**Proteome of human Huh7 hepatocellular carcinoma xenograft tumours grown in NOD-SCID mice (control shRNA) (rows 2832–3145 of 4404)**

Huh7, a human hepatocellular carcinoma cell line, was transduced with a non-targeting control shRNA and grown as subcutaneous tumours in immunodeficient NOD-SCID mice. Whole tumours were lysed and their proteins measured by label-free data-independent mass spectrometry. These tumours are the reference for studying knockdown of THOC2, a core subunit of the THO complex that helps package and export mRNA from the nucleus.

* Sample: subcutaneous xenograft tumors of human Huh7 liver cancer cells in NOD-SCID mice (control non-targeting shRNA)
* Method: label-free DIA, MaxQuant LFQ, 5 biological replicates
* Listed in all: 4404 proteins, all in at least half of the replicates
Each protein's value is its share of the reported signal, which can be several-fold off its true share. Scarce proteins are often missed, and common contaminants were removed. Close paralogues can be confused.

2832. MRPL45 – Large ribosomal subunit protein mL45: 34 ppm
2833. ZNF768 – Zinc finger protein 768: 34 ppm
2834. HDGFL3 – Hepatoma-derived growth factor-related protein 3: 34 ppm
2835. SNX9 – Sorting nexin-9: 34 ppm
2836. ARHGAP17 – Rho GTPase-activating protein 17: 34 ppm
2837. LIN28B – Protein lin-28 homolog B: 34 ppm
2838. TOM1 – Target of Myb1 membrane trafficking protein: 34 ppm
2839. VPS26B – Vacuolar protein sorting-associated protein 26B: 34 ppm
2840. TMUB1 – Transmembrane and ubiquitin-like domain-containing protein 1: 34 ppm
2841. TP53RK – EKC/KEOPS complex subunit TP53RK: 34 ppm
2842. LNPK – Endoplasmic reticulum junction formation protein lunapark: 34 ppm
2843. YTHDF3 – YTH domain-containing family protein 3: 34 ppm
2844. IWS1 – Protein IWS1 homolog: 34 ppm
2845. RAC2 – Ras-related C3 botulinum toxin substrate 2: 34 ppm
2846. NAGK – N-acetyl-D-glucosamine kinase: 34 ppm
2847. SLC38A2 – Sodium-coupled neutral amino acid symporter 2: 34 ppm
2848. POLD3 – DNA polymerase delta subunit 3: 34 ppm
2849. SCLY – Selenocysteine lyase: 34 ppm
2850. CTR9 – RNA polymerase-associated protein CTR9 homolog: 34 ppm
2851. PIP4K2C – Phosphatidylinositol 5-phosphate 4-kinase type-2 gamma: 34 ppm
2852. TXNRD2 – Thioredoxin reductase 2, mitochondrial: 34 ppm
2853. BCAM – Basal cell adhesion molecule: 34 ppm
2854. THYN1 – Thymocyte nuclear protein 1: 34 ppm
2855. CHAMP1 – Chromosome alignment-maintaining phosphoprotein 1: 34 ppm
2856. MYO1B – Unconventional myosin-Ib: 34 ppm
2857. TSEN15 – tRNA-splicing endonuclease subunit Sen15: 34 ppm
2858. IPO8 – Importin-8: 34 ppm
2859. PPM1B – Protein phosphatase 1B: 34 ppm
2860. FSTL1 – Follistatin-related protein 1: 34 ppm
2861. MYO6 – Unconventional myosin-VI: 34 ppm
2862. ARPIN – Arpin: 34 ppm
2863. CMTR1 – Cap-specific mRNA (nucleoside-2'-O-)-methyltransferase 1: 34 ppm
2864. KLHL41 – Kelch-like protein 41: 33 ppm
2865. BAIAP2 – BAR/IMD domain-containing adapter protein 2: 33 ppm
2866. EMC3 – ER membrane protein complex subunit 3: 33 ppm
2867. TMEM11 – Transmembrane protein 11, mitochondrial: 33 ppm
2868. GTF3C1 – General transcription factor 3C polypeptide 1: 33 ppm
2869. RGS10 – Regulator of G-protein signaling 10: 33 ppm
2870. WDHD1 – WD repeat and HMG-box DNA-binding protein 1: 33 ppm
2871. NDUFS5 – NADH dehydrogenase [ubiquinone] iron-sulfur protein 5: 33 ppm
2872. PRMT3 – Protein arginine N-methyltransferase 3: 33 ppm
2873. UTP20 – Small subunit processome component 20 homolog: 33 ppm
2874. MAP4K4 – Mitogen-activated protein kinase kinase kinase kinase 4: 33 ppm
2875. ARHGEF1 – Rho guanine nucleotide exchange factor 1: 33 ppm
2876. PUS1 – Pseudouridylate synthase 1 homolog: 33 ppm
2877. PAXBP1 – PAX3- and PAX7-binding protein 1: 33 ppm
2878. TRIAP1 – TP53-regulated inhibitor of apoptosis 1: 33 ppm
2879. COMMD2 – COMM domain-containing protein 2: 33 ppm
2880. NT5DC3 – 5'-nucleotidase domain-containing protein 3: 33 ppm
2881. ANAPC7 – Anaphase-promoting complex subunit 7: 33 ppm
2882. AAR2 – Protein AAR2 homolog: 33 ppm
2883. PPP4R3A – Serine/threonine-protein phosphatase 4 regulatory subunit 3A: 33 ppm
2884. DNASE2 – Deoxyribonuclease-2-alpha: 33 ppm
2885. ZBTB10 – Zinc finger and BTB domain-containing protein 10: 33 ppm
2886. TMX4 – Thioredoxin-related transmembrane protein 4: 33 ppm
2887. GRIPAP1 – GRIP1-associated protein 1: 33 ppm
2888. GDPGP1 – GDP-D-glucose phosphorylase 1: 33 ppm
2889. UBE2H – Ubiquitin-conjugating enzyme E2 H: 33 ppm
2890. SLC4A1AP – Kanadaptin: 33 ppm
2891. AGFG1 – Arf-GAP domain and FG repeat-containing protein 1: 33 ppm
2892. NOMO1 – BOS complex subunit NOMO1: 33 ppm
2893. ANK1 – Ankyrin-1: 33 ppm
2894. SMYD5 – Protein-lysine N-trimethyltransferase SMYD5: 33 ppm
2895. HIKESHI – Protein Hikeshi: 33 ppm
2896. MRPS5 – Small ribosomal subunit protein uS5m: 33 ppm
2897. PCYT1A – Choline-phosphate cytidylyltransferase A: 33 ppm
2898. POLR2G – DNA-directed RNA polymerase II subunit RPB7: 33 ppm
2899. CHAF1B – Chromatin assembly factor 1 subunit B: 33 ppm
2900. EARS2 – Nondiscriminating glutamyl-tRNA synthetase EARS2, mitochondrial: 32 ppm
2901. OSBPL9 – Oxysterol-binding protein-related protein 9: 32 ppm
2902. STX5 – Syntaxin-5: 32 ppm
2903. BRCC3 – Lys-63-specific deubiquitinase BRCC36: 32 ppm
2904. SKIC2 – Superkiller complex protein 2: 32 ppm
2905. DAXX – Death domain-associated protein 6: 32 ppm
2906. TMX2 – Thioredoxin-related transmembrane protein 2: 32 ppm
2907. SYNJ2BP – Synaptojanin-2-binding protein: 32 ppm
2908. EIF2D – Eukaryotic translation initiation factor 2D: 32 ppm
2909. MRPL52 – Large ribosomal subunit protein mL52: 32 ppm
2910. MYO1C – Unconventional myosin-Ic: 32 ppm
2911. PTK7 – Inactive tyrosine-protein kinase 7: 32 ppm
2912. MCAT – Malonyl-CoA-acyl carrier protein transacylase, mitochondrial: 32 ppm
2913. EEFSEC – Selenocysteine-specific elongation factor: 32 ppm
2914. MAGT1 – Dolichyl-diphosphooligosaccharide--protein glycosyltransferase subunit MAGT1: 32 ppm
2915. MRPL28 – Large ribosomal subunit protein bL28m: 32 ppm
2916. ESYT2 – Extended synaptotagmin-2: 32 ppm
2917. HPCAL1/HPCA – Hippocalcin-like protein 1: 32 ppm
2918. QTRT1 – Queuine tRNA-ribosyltransferase catalytic subunit 1: 32 ppm
2919. PAIP1 – Polyadenylate-binding protein-interacting protein 1: 32 ppm
2920. FOXC1 – Forkhead box protein C1: 32 ppm
2921. TBC1D4 – TBC1 domain family member 4: 32 ppm
2922. PBRM1 – Protein polybromo-1: 32 ppm
2923. ROCK2 – Rho-associated protein kinase 2: 32 ppm
2924. QSOX2 – Sulfhydryl oxidase 2: 32 ppm
2925. GLB1 – Beta-galactosidase: 32 ppm
2926. SCARB1 – Scavenger receptor class B member 1: 32 ppm
2927. POLR3C – DNA-directed RNA polymerase III subunit RPC3: 32 ppm
2928. STXBP2 – Syntaxin-binding protein 2: 32 ppm
2929. TEX264 – Testis-expressed protein 264: 32 ppm
2930. ALDH4A1 – Delta-1-pyrroline-5-carboxylate dehydrogenase, mitochondrial: 32 ppm
2931. GTF2E1 – General transcription factor IIE subunit 1: 32 ppm
2932. PPP2R5D – Serine/threonine-protein phosphatase 2A 56 kDa regulatory subunit delta isoform: 32 ppm
2933. RBBP5 – Retinoblastoma-binding protein 5: 32 ppm
2934. SRPK2 – SRSF protein kinase 2: 32 ppm
2935. CCNB1 – G2/mitotic-specific cyclin-B1: 32 ppm
2936. AP1S2 – AP-1 complex subunit sigma-2: 32 ppm
2937. AGTRAP – Type-1 angiotensin II receptor-associated protein: 32 ppm
2938. ELP2 – Elongator complex protein 2: 32 ppm
2939. CTPS2 – CTP synthase 2: 32 ppm
2940. MRPL48 – Large ribosomal subunit protein mL48: 32 ppm
2941. FASTKD2 – FAST kinase domain-containing protein 2, mitochondrial: 32 ppm
2942. KIAA1143 – Uncharacterized protein KIAA1143: 32 ppm
2943. REPS1 – RalBP1-associated Eps domain-containing protein 1: 32 ppm
2944. ASH2L – Set1/Ash2 histone methyltransferase complex subunit ASH2: 32 ppm
2945. CCDC97 – Coiled-coil domain-containing protein 97: 31 ppm
2946. RABGGTA – Geranylgeranyl transferase type-2 subunit alpha: 31 ppm
2947. GM2A – Ganglioside GM2 activator: 31 ppm
2948. OSBPL11 – Oxysterol-binding protein-related protein 11: 31 ppm
2949. RABL6 – Rab-like protein 6: 31 ppm
2950. TFB1M – Dimethyladenosine transferase 1, mitochondrial: 31 ppm
2951. GLYR1 – Cytokine-like nuclear factor N-PAC: 31 ppm
2952. TAF10 – Transcription initiation factor TFIID subunit 10: 31 ppm
2953. KDM3B – Lysine-specific demethylase 3B: 31 ppm
2954. PPP6R1 – Serine/threonine-protein phosphatase 6 regulatory subunit 1: 31 ppm
2955. CRAT – Carnitine O-acetyltransferase: 31 ppm
2956. CDC27 – Cell division cycle protein 27 homolog: 31 ppm
2957. CMBL – Carboxymethylenebutenolidase homolog: 31 ppm
2958. CSRP1 – Cysteine and glycine-rich protein 1: 31 ppm
2959. LAGE3 – EKC/KEOPS complex subunit LAGE3: 31 ppm
2960. PRPF38A – Pre-mRNA-splicing factor 38A: 31 ppm
2961. ITGA6 – Integrin alpha-6: 31 ppm
2962. EPN1 – Epsin-1: 31 ppm
2963. HIRIP3 – HIRA-interacting protein 3: 31 ppm
2964. VKORC1L1 – Vitamin K epoxide reductase complex subunit 1-like protein 1: 31 ppm
2965. RSL24D1 – Probable ribosome biogenesis protein RLP24: 31 ppm
2966. NECTIN2 – Nectin-2: 31 ppm
2967. TRIM72 – Tripartite motif-containing protein 72: 31 ppm
2968. POP1 – Ribonucleases P/MRP protein subunit POP1: 31 ppm
2969. GNS – N-acetylglucosamine-6-sulfatase: 31 ppm
2970. CHD1L – Chromodomain-helicase-DNA-binding protein 1-like: 31 ppm
2971. GLMN – Glomulin: 31 ppm
2972. CPT1A – Carnitine O-palmitoyltransferase 1, liver isoform: 31 ppm
2973. SRA1 – Steroid receptor RNA activator 1: 31 ppm
2974. MPP2 – MAGUK p55 subfamily member 2: 31 ppm
2975. NPC1 – NPC intracellular cholesterol transporter 1: 31 ppm
2976. CDC42BPB – Serine/threonine-protein kinase MRCK beta: 31 ppm
2977. HSDL1 – Inactive hydroxysteroid dehydrogenase-like protein 1: 31 ppm
2978. IRF3 – Interferon regulatory factor 3: 31 ppm
2979. MEMO1 – Protein MEMO1: 31 ppm
2980. ATG7 – Ubiquitin-like modifier-activating enzyme ATG7: 31 ppm
2981. MYBPC2 – Myosin-binding protein C, fast-type: 31 ppm
2982. RBM27 – RNA-binding protein 27: 31 ppm
2983. THOC1 – THO complex subunit 1: 31 ppm
2984. MRPL38 – Large ribosomal subunit protein mL38: 31 ppm
2985. MEAF6 – Chromatin modification-related protein MEAF6: 31 ppm
2986. CIP2A – Protein CIP2A: 31 ppm
2987. MPHOSPH6 – M-phase phosphoprotein 6: 31 ppm
2988. NOL10 – Nucleolar protein 10: 31 ppm
2989. ITSN2 – Intersectin-2: 31 ppm
2990. ATPAF1 – ATP synthase mitochondrial F1 complex assembly factor 1: 31 ppm
2991. HELLS – Lymphoid-specific helicase: 31 ppm
2992. PELO – Protein pelota homolog: 31 ppm
2993. RNF40 – E3 ubiquitin-protein ligase BRE1B: 31 ppm
2994. MKRN2 – E3 ubiquitin-protein ligase makorin-2: 31 ppm
2995. DNAJC10 – DnaJ homolog subfamily C member 10: 31 ppm
2996. SWAP70 – Switch-associated protein 70: 31 ppm
2997. MCAM – Cell surface glycoprotein MUC18: 31 ppm
2998. GTF3C3 – General transcription factor 3C polypeptide 3: 31 ppm
2999. F2 – Prothrombin: 30 ppm
3000. DDX10 – Probable ATP-dependent RNA helicase DDX10: 30 ppm
3001. GET4 – Golgi to ER traffic protein 4 homolog: 30 ppm
3002. TSG101 – Tumor susceptibility gene 101 protein: 30 ppm
3003. SETD7 – Histone-lysine N-methyltransferase SETD7: 30 ppm
3004. TUBB3 – Tubulin beta-3 chain: 30 ppm
3005. PODXL – Podocalyxin: 30 ppm
3006. PPIC – Peptidyl-prolyl cis-trans isomerase C: 30 ppm
3007. NOP53 – Ribosome biogenesis protein NOP53: 30 ppm
3008. SNTB2 – Beta-2-syntrophin: 30 ppm
3009. EMC4 – ER membrane protein complex subunit 4: 30 ppm
3010. OXSM – 3-oxoacyl-[acyl-carrier-protein] synthase, mitochondrial: 30 ppm
3011. STXBP3 – Syntaxin-binding protein 3: 30 ppm
3012. FDXR – NADPH:adrenodoxin oxidoreductase, mitochondrial: 30 ppm
3013. GINS1 – DNA replication complex GINS protein PSF1: 30 ppm
3014. MIPEP – Mitochondrial intermediate peptidase: 30 ppm
3015. MCU – Calcium uniporter protein, mitochondrial: 30 ppm
3016. STK39 – STE20/SPS1-related proline-alanine-rich protein kinase: 30 ppm
3017. PRKAA1 – 5'-AMP-activated protein kinase catalytic subunit alpha-1: 30 ppm
3018. CASK – Peripheral plasma membrane protein CASK: 30 ppm
3019. ENPP1 – Ectonucleotide pyrophosphatase/phosphodiesterase family member 1: 30 ppm
3020. CDK6 – Cyclin-dependent kinase 6: 30 ppm
3021. DHX38 – Pre-mRNA-splicing factor ATP-dependent RNA helicase PRP16: 30 ppm
3022. MAK16 – Protein MAK16 homolog: 30 ppm
3023. GALNT7 – N-acetylgalactosaminyltransferase 7: 30 ppm
3024. RCOR1 – REST corepressor 1: 30 ppm
3025. PIH1D1 – PIH1 domain-containing protein 1: 30 ppm
3026. POU2F1 – POU domain, class 2, transcription factor 1: 30 ppm
3027. SCAF11 – Protein SCAF11: 30 ppm
3028. PDIA5 – Protein disulfide-isomerase A5: 30 ppm
3029. AKR1C2 – Aldo-keto reductase family 1 member C2: 30 ppm
3030. MSTO1 – Protein misato homolog 1: 30 ppm
3031. TPBG – Trophoblast glycoprotein: 30 ppm
3032. NDC1 – Nucleoporin NDC1: 30 ppm
3033. CFB – Complement factor B: 30 ppm
3034. CHID1 – Chitinase domain-containing protein 1: 30 ppm
3035. MECP2 – Methyl-CpG-binding protein 2: 30 ppm
3036. RBMXL1 – RNA binding motif protein, X-linked-like-1: 30 ppm
3037. MBLAC2 – Acyl-coenzyme A thioesterase MBLAC2: 30 ppm
3038. STRN – Striatin: 30 ppm
3039. MOB4 – MOB-like protein phocein: 30 ppm
3040. PPM1A – Protein phosphatase 1A: 30 ppm
3041. JAM3 – Junctional adhesion molecule C: 30 ppm
3042. MRPS11 – Small ribosomal subunit protein uS11m: 30 ppm
3043. DDX24 – ATP-dependent RNA helicase DDX24: 30 ppm
3044. OGFR – Opioid growth factor receptor: 30 ppm
3045. SEL1L – Protein sel-1 homolog 1: 30 ppm
3046. FHL2 – Four and a half LIM domains protein 2: 30 ppm
3047. STAMBP – STAM-binding protein: 30 ppm
3048. IMP4 – U3 small nucleolar ribonucleoprotein protein IMP4: 30 ppm
3049. EHD2 – EH domain-containing protein 2: 30 ppm
3050. SFXN4 – Sideroflexin-4: 30 ppm
3051. SOAT1 – Sterol O-acyltransferase 1: 30 ppm
3052. WDR26 – WD repeat-containing protein 26: 30 ppm
3053. DCTN6 – Dynactin subunit 6: 30 ppm
3054. NKAP – NF-kappa-B-activating protein: 30 ppm
3055. PRKAB2 – 5'-AMP-activated protein kinase subunit beta-2: 30 ppm
3056. SHMT1 – Serine hydroxymethyltransferase, cytosolic: 29 ppm
3057. TKFC – Triokinase/FMN cyclase: 29 ppm
3058. TRMT61A – tRNA (adenine(58)-N(1))-methyltransferase catalytic subunit TRMT61A: 29 ppm
3059. ATP11C – Phospholipid-transporting ATPase IG: 29 ppm
3060. PEX3 – Peroxisomal biogenesis factor 3: 29 ppm
3061. CBFB – Core-binding factor subunit beta: 29 ppm
3062. SDE2 – Splicing regulator SDE2: 29 ppm
3063. NUDT1 – Oxidized purine nucleoside triphosphate hydrolase: 29 ppm
3064. ASCC3 – Activating signal cointegrator 1 complex subunit 3: 29 ppm
3065. CUX1 – Homeobox protein cut-like 1: 29 ppm
3066. ALG5 – Dolichyl-phosphate beta-glucosyltransferase: 29 ppm
3067. DHX40 – Probable ATP-dependent RNA helicase DHX40: 29 ppm
3068. ARHGAP5 – Rho GTPase-activating protein 5: 29 ppm
3069. NUDCD1 – NudC domain-containing protein 1: 29 ppm
3070. NME3 – Nucleoside diphosphate kinase 3: 29 ppm
3071. EIF2B5 – Translation initiation factor eIF2B subunit epsilon: 29 ppm
3072. SNX27 – Sorting nexin-27: 29 ppm
3073. ASAH1 – Acid ceramidase: 29 ppm
3074. WDR33 – pre-mRNA 3' end processing protein WDR33: 29 ppm
3075. DIMT1 – Dimethyladenosine transferase: 29 ppm
3076. RAB3D – Ras-related protein Rab-3D: 29 ppm
3077. SLC25A20 – Mitochondrial carnitine/acylcarnitine carrier protein: 29 ppm
3078. UTP25 – U3 small nucleolar RNA-associated protein 25 homolog: 29 ppm
3079. GTF2E2 – Transcription initiation factor IIE subunit beta: 29 ppm
3080. TRIP10 – Cdc42-interacting protein 4: 29 ppm
3081. LARP7 – La-related protein 7: 29 ppm
3082. ANPEP – Aminopeptidase N: 29 ppm
3083. GDA – Guanine deaminase: 29 ppm
3084. GNG2 – Guanine nucleotide-binding protein G(I)/G(S)/G(O) subunit gamma-2: 29 ppm
3085. MT-ND1 – NADH-ubiquinone oxidoreductase chain 1: 29 ppm
3086. VPS36 – Vacuolar protein-sorting-associated protein 36: 29 ppm
3087. COMMD1 – COMM domain-containing protein 1: 29 ppm
3088. TP53BP1 – TP53-binding protein 1: 29 ppm
3089. GLRX – Glutaredoxin-1: 29 ppm
3090. DHX16 – Pre-mRNA-splicing factor ATP-dependent RNA helicase DHX16: 29 ppm
3091. WASF2 – Actin-binding protein WASF2: 29 ppm
3092. AGO2 – Protein argonaute-2: 29 ppm
3093. ADPRS – ADP-ribosylhydrolase ARH3: 29 ppm
3094. OCRL – Inositol polyphosphate 5-phosphatase OCRL: 29 ppm
3095. MED18 – Mediator of RNA polymerase II transcription subunit 18: 29 ppm
3096. CASP7 – Caspase-7: 29 ppm
3097. FKBP9 – Peptidyl-prolyl cis-trans isomerase FKBP9: 29 ppm
3098. RNF181 – E3 ubiquitin-protein ligase RNF181: 29 ppm
3099. NUDCD3 – NudC domain-containing protein 3: 29 ppm
3100. TUBGCP2 – Gamma-tubulin complex component 2: 29 ppm
3101. AVEN – Cell death regulator Aven: 29 ppm
3102. F11R – Junctional adhesion molecule A: 29 ppm
3103. SELENBP1 – Methanethiol oxidase: 29 ppm
3104. ZNF579 – Zinc finger protein 579: 29 ppm
3105. CDC42EP1 – Cdc42 effector protein 1: 29 ppm
3106. XAB2 – Pre-mRNA-splicing factor SYF1: 29 ppm
3107. GIPC1 – PDZ domain-containing protein GIPC1: 29 ppm
3108. BOLA3 – BolA-like protein 3: 29 ppm
3109. MAIP1 – m-AAA protease-interacting protein 1, mitochondrial: 29 ppm
3110. ADD3 – Gamma-adducin: 28 ppm
3111. ESF1 – ESF1 homolog: 28 ppm
3112. PPP1R9B – Neurabin-2: 28 ppm
3113. NELFE – Negative elongation factor E: 28 ppm
3114. PDE6D – Retinal rod rhodopsin-sensitive cGMP 3',5'-cyclic phosphodiesterase subunit delta: 28 ppm
3115. MAPKAPK2 – MAP kinase-activated protein kinase 2: 28 ppm
3116. CBL – E3 ubiquitin-protein ligase CBL: 28 ppm
3117. DICER1 – Endoribonuclease Dicer: 28 ppm
3118. DLG1 – Disks large homolog 1: 28 ppm
3119. SPAST – Spastin: 28 ppm
3120. URB2 – Unhealthy ribosome biogenesis protein 2 homolog: 28 ppm
3121. CLASP2 – CLIP-associating protein 2: 28 ppm
3122. DHX57 – Putative ATP-dependent RNA helicase DHX57: 28 ppm
3123. TSSC4 – U5 small nuclear ribonucleoprotein TSSC4: 28 ppm
3124. SLC2A1 – Solute carrier family 2, facilitated glucose transporter member 1: 28 ppm
3125. SMARCD2 – SWI/SNF-related matrix-associated actin-dependent regulator of chromatin subfamily D member 2: 28 ppm
3126. CDK11B/CDK11A – Cyclin-dependent kinase 11B: 28 ppm
3127. EXOC2 – Exocyst complex component 2: 28 ppm
3128. TTF2 – Transcription termination factor 2: 28 ppm
3129. UBE2Z – Ubiquitin-conjugating enzyme E2 Z: 28 ppm
3130. CSRP3 – Cysteine and glycine-rich protein 3: 28 ppm
3131. RBBP6 – E3 ubiquitin-protein ligase RBBP6: 28 ppm
3132. NDUFB5 – NADH dehydrogenase [ubiquinone] 1 beta subcomplex subunit 5, mitochondrial: 28 ppm
3133. POLR3A – DNA-directed RNA polymerase III subunit RPC1: 28 ppm
3134. DCAF13 – DDB1- and CUL4-associated factor 13: 28 ppm
3135. MACF1 – Microtubule-actin cross-linking factor 1, isoforms 1/2/3/4/5: 28 ppm
3136. STIM1 – Stromal interaction molecule 1: 28 ppm
3137. TOE1 – Target of EGR1 protein 1: 28 ppm
3138. TACC3 – Transforming acidic coiled-coil-containing protein 3: 28 ppm
3139. ASMTL – Probable bifunctional dTTP/UTP pyrophosphatase/methyltransferase protein: 28 ppm
3140. EMC10 – ER membrane protein complex subunit 10: 28 ppm
3141. CLPTM1L – Lipid scramblase CLPTM1L: 28 ppm
3142. GNAQ – Guanine nucleotide-binding protein G(q) subunit alpha: 28 ppm
3143. METTL3 – N(6)-adenosine-methyltransferase catalytic subunit METTL3: 28 ppm
3144. HMGCS2 – Hydroxymethylglutaryl-CoA synthase, mitochondrial: 28 ppm
3145. ZNF703 – Zinc finger protein 703: 28 ppm